## TG 54:8

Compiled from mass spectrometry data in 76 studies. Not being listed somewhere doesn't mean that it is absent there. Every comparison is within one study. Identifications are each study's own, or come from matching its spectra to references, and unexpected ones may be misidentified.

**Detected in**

- blood plasma (Homo sapiens); 14 studies
- liver (Mus musculus); 8 studies
- blood serum (Homo sapiens); 5 studies
- blood plasma (Mus musculus); 5 studies
- feces (Homo sapiens); 4 studies
- blood plasma (Rattus norvegicus); 4 studies
- sciatic nerve (Mus musculus); 3 studies
- subcutaneous adipose tissue (Homo sapiens); 2 studies
- skeletal muscle (Mus musculus); 2 studies
- lung airways (Mus musculus); 2 studies
- blood serum (Mus musculus); 2 studies
- liver (Rattus norvegicus); 2 studies
- feces (microbial community with Homo sapiens); 2 studies
- eggs (Aedes albopictus); 1 study
- bulb (Allium sativum); 1 study
- seed (Arabidopsis thaliana); 1 study
- ileum (Canis lupus familiaris); 1 study
- fruit (Fragaria x ananassa); 1 study
- Huh7 cells (Homo sapiens); 1 study
- Huh-7 Lok cells (Homo sapiens); 1 study
- GSC 8-11 cells (Homo sapiens); 1 study
- pancreatic cyst fluid (Homo sapiens); 1 study
- skeletal muscle (Homo sapiens); 1 study
- muscle (Homo sapiens); 1 study
- K562 cells (Homo sapiens); 1 study
- BT-549 cells (Homo sapiens); 1 study
- visceral adipose tissue (Homo sapiens); 1 study
- prostate (Homo sapiens); 1 study
- BE(2) cells (Homo sapiens); 1 study
- CHLA-122 cells (Homo sapiens); 1 study
- CHLA-15 cells (Homo sapiens); 1 study
- hepatocytes (Homo sapiens); 1 study
- brain organoids (Homo sapiens); 1 study
- thyroid (Homo sapiens); 1 study
- aortic valve (Homo sapiens); 1 study
- Hep3B cells (Homo sapiens); 1 study
- leaf (Lactuca sativa); 1 study
- cecal contents (Mus musculus); 1 study
- dorsal root ganglion (Mus musculus); 1 study
- retina (Mus musculus); 1 study
- macrophages (Mus musculus); 1 study
- epididymal adipose tissue (Mus musculus); 1 study
- cerebral cortex (Mus musculus); 1 study
- kidney (Mus musculus); 1 study
- blood serum (Mus musculus with Toxoplasma gondii); 1 study
- inguinal adipose tissue (Mus musculus); 1 study
- perigonadal adipose tissue (Mus musculus); 1 study
- MC38 tumor (Mus musculus); 1 study
- visceral adipose tissue (Mus musculus); 1 study
- feces (Mus musculus); 1 study
- leaf (Ocimum basilicum); 1 study
- supraspinatus muscle (Rattus norvegicus); 1 study
- distal colon (Rattus norvegicus); 1 study
- blood serum (Rattus norvegicus); 1 study
- gastrocnemius muscle (Rattus norvegicus); 1 study
- heart (Rattus norvegicus); 1 study
- kidney (Rattus norvegicus); 1 study
- lung (Rattus norvegicus); 1 study
- fruit (Solanum lycopersicum); 1 study

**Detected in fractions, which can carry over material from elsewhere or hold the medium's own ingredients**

- blood plasma, lipoprotein fractions (Mus musculus); 1 study

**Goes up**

- calcific vs mildly diseased section [tricuspid aortic valve tissue from female patients with fibro-calcific aortic valve disease]: 1.8x (n=6)
- calcific vs mildly diseased section [bicuspid aortic valve tissue from male patients with fibro-calcific aortic valve disease]: 2.7x (n=4)
- GLA-rich borage oil meal vs control fat meal, both at 2 h [blood plasma of healthy adults in a meal-challenge crossover study]: 44x (n=20)
- GLA-rich borage oil meal vs control fat meal, both at 4 h [blood plasma of healthy adults in a meal-challenge crossover study]: 47x (n=20)
- 2 h after GLA-rich meal vs fasting baseline [blood plasma of healthy adults in a meal-challenge crossover study]: 59x (n=22)
- 2 h vs 0 h after a gamma-linolenic acid (borage oil) meal [blood plasma of healthy adult volunteers]: 26x (n=22)
- 4 h vs 0 h after a gamma-linolenic acid (borage oil) meal [blood plasma of healthy adult volunteers]: 26x (n=22)
- gamma-linolenic acid (borage oil) meal vs control-fat meal, 2 h after the meal [blood plasma of healthy adult volunteers]: 18x (n=20)
- gamma-linolenic acid (borage oil) meal vs control-fat meal, 4 h after the meal [blood plasma of healthy adult volunteers]: 19x (n=20)
- 2 h after GLA-rich borage oil meal vs before the meal [blood plasma of healthy adults]: 44x (n=22)
- 4 h after GLA-rich borage oil meal vs before the meal [blood plasma of healthy adults]: 44x (n=22)
- GLA-rich borage oil meal vs control fat meal, both 2 h after the meal [blood plasma of healthy adults]: 36x (n=20)
- GLA-rich borage oil meal vs control fat meal, both 4 h after the meal [blood plasma of healthy adults]: 35x (n=20)
- 2 h vs 0 h after gamma-linolenic acid fat meal [blood plasma of healthy adults]: 45x (n=22)
- 4 h vs 0 h after gamma-linolenic acid fat meal [blood plasma of healthy adults]: 42x (n=22)
- gamma-linolenic acid fat meal vs control fat meal, 2 h after the meal [blood plasma of healthy adults]: 40x (n=20)
- gamma-linolenic acid fat meal vs control fat meal, 4 h after the meal [blood plasma of healthy adults]: 36x (n=20)
- 2 h vs 0 h after a gamma-linolenic acid-rich fat meal [blood plasma of healthy adults]: 54x (n=22)
- 4 h vs 0 h after a gamma-linolenic acid-rich fat meal [blood plasma of healthy adults]: 60x (n=22)
- gamma-linolenic acid-rich fat vs control fat meal, 2 h after the meal [blood plasma of healthy adults]: 51x (n=20)
- gamma-linolenic acid-rich fat vs control fat meal, 4 h after the meal [blood plasma of healthy adults]: 48x (n=20)
- GLA fat meal (4 h) vs control fat meal (4 h) [blood plasma of healthy adult volunteers]: 28x (n=20)
- 2 h after GLA fat meal vs baseline [blood plasma of healthy adult volunteers]: 65x (n=22)
- 4 h after GLA fat meal vs baseline [blood plasma of healthy adult volunteers]: 66x (n=22)
- 2 h vs 0 h after gamma-linolenic acid fat meal [blood plasma of healthy adult humans]: 140x (n=22)
- 4 h vs 0 h after gamma-linolenic acid fat meal [blood plasma of healthy adult humans]: 140x (n=22)
- gamma-linolenic acid fat meal vs control fat meal, at 2 h [blood plasma of healthy adult humans]: 110x (n=20)
- gamma-linolenic acid fat meal vs control fat meal, at 4 h [blood plasma of healthy adult humans]: 110x (n=20)
- GLA-rich borage oil meal vs control fat meal, 2 h after the meal [blood plasma of healthy adults]: 130x (n=20)
- GLA-rich borage oil meal vs control fat meal, 4 h after the meal [blood plasma of healthy adults]: 110x (n=20)
- 2 h after GLA-rich borage oil meal vs before the meal [blood plasma of healthy adults]: 150x (n=22)
- 4 h after GLA-rich borage oil meal vs before the meal [blood plasma of healthy adults]: 140x (n=22)
- gamma-linolenic acid (borage oil) meal vs control fat meal, both at 2 h [blood plasma of healthy adults]: 47x (n=20)
- gamma-linolenic acid (borage oil) meal vs control fat meal, both at 4 h [blood plasma of healthy adults]: 44x (n=20)
- 4 h after gamma-linolenic acid (borage oil) meal vs before the meal [blood plasma of healthy adults]: 57x (n=22)
- PTEN and TP53 knockout vs wild type, both 4 months old [human iPSC-derived brain organoids]: 4.8x (n=5)
- PTEN, TP53, CDKN2A and CDKN2B knockout vs wild type, both 4 months old [human iPSC-derived brain organoids]: 4.2x (n=5)
- eleostearic acid (25 µM, 8 h) vs vehicle, both with non-targeting siRNA [human BT-549 breast cancer cells]: 32x (n=3)
- eleostearic acid (25 µM, 8 h) vs vehicle, both with ACSL1 siRNA [human BT-549 breast cancer cells]: 29x (n=3)
- fish oil vs control [colon of rats]: 17x (n=3)
- fish oil vs no fish oil, both with AOM [colon of rats]: 15x (n=3)
- fish oil vs no fish oil, without tumor [distal colon of rats]: 16x (n=3)
- fish oil vs no fish oil, with tumor [distal colon of rats]: 12x (n=3)
- high-fat diet vs control diet, at 16 weeks [dorsal root ganglia of male C57BL/6 mice]: 3x (n=10)
- high-fat diet vs control diet, at 24 weeks [dorsal root ganglia of male C57BL/6 mice]: 2.8x (n=10)
- vegan diet vs omnivore diet [stool of healthy adult volunteers]: 4.4x (n=8)
- oleic acid (24 h) vs basal medium, in wild-type PNPLA3 cells [human Hep3B cells expressing wild-type PNPLA3]: 3.6x (n=12)
- oleic acid (24 h) vs basal medium, in PNPLA3(I148M) cells [human Hep3B cells expressing PNPLA3(I148M)]: 3.1x (n=12)
- maternal high-fat diet vs maternal control diet, offspring on control diet [liver of adult male C57BL/6 mice]: 6x (n=5)
- db/db diabetic vs db/m control [sciatic nerve of mice]: 2.2x (n=10)
- obese vs lean, subcutaneous depot [subcutaneous white adipose tissue pools from humans]: 2.5x (n=3)
- 10 days after rotator cuff tear vs before tear [left supraspinatus muscle of rats]: 7.2x (n=5)
- 30 days after rotator cuff tear vs before tear [left supraspinatus muscle of rats]: 7.6x (n=5)
- 60 days after rotator cuff tear vs before tear [left supraspinatus muscle of rats]: 22x (n=5)

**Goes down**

- high-fat diet with placebo vs chow diet [plasma of C57BL/6J mice from Jackson Laboratory]: 3.9x (n=3)
- high-fat diet with placebo vs chow diet [plasma of 129S1/SvImJ mice from Jackson Laboratory]: 7.4x (n=4)
- high-fat diet with placebo vs chow diet [plasma of 129S6/SvEvTac mice from Taconic Farms]: 19x (n=4)
- lauric acid-rich diet vs normal chow, both with vehicle [plasma of female mice with experimental autoimmune encephalomyelitis]: 9.6x (n=9)
- after meal vs before meal, control low-fat diet [blood plasma of rats fed a low-fat control diet]: 1.9x (n=10)
- after meal vs before meal, high-fat diet [blood plasma of rats fed a high-fat diet]: 2.3x (n=10)
- high-fat diet vs low-fat control diet, before meal [blood plasma of rats fed a high-fat diet vs blood plasma of rats fed a low-fat control diet]: 3x (n=10)
- high-fat diet vs low-fat control diet, after meal [blood plasma of rats fed a high-fat diet vs blood plasma of rats fed a low-fat control diet]: 4.1x (n=10)
- myriocin vs no myriocin, both on trans-unsaturated high-fat diet [blood plasma of Ldlr-/- mice fed a high-fat diet enriched in trans unsaturated fatty acids]: 1.9x (n=10)
- humanization with healthy human stool vs germ-free [cecal contents of germ-free mice]: 3.1x (n=4)
- diet reversal to 10% fat vs continued high-fat diet, at 24 weeks [dorsal root ganglia of male C57BL/6 mice]: 4.2x (n=10)
- diet reversal to 10% fat vs continued high-fat diet, both with streptozotocin, at 24 weeks [dorsal root ganglia of male C57BL/6 mice]: 1.9x (n=10)
- exclusive enteral nutrition diet vs omnivore diet [stool of healthy adult volunteers]: 18x (n=10)
- moderate/severe vs mild disease activity at week 0, before treatment [stool of children with ulcerative colitis]: 16x (n=12)
- aged (112 weeks) vs young (8 weeks) [liver of male C57BL/6J mice]: 1.5x (n=5)
- macrophage Hif1a knockout vs wild type, maternal high-fat diet and control diet for offspring [liver of adult male C57BL/6 mice]: 11x (n=5)
- trans-fatty-acid vs cis-fatty-acid high-fat diet [liver of Ldlr-/- mice]: 2.4x (n=10)
- house dust mite sensitization vs saline, filtered air [microdissected lung airways of adult male BALB/c mice]: 2x (n=8)
- high fat diet vs control diet [visceral adipose tissue of C57BL/6 mice bearing MC38 tumors]: 2.6x (n=5)